**Transmembrane emp24 domain-containing protein 2 (Tmed2) in Mesocricetus auratus**

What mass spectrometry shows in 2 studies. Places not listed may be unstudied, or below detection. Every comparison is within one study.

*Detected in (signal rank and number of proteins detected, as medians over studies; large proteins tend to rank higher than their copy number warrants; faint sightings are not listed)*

BHK-21 cells [no. 280 of 7000 (1 study)]
inferior colliculus [no. 2100 of 5000 (1 study)]

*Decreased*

4 °C cold exposure vs 37 °C, in hamster BHK-21 fibroblast cells: 1.5× (n=4)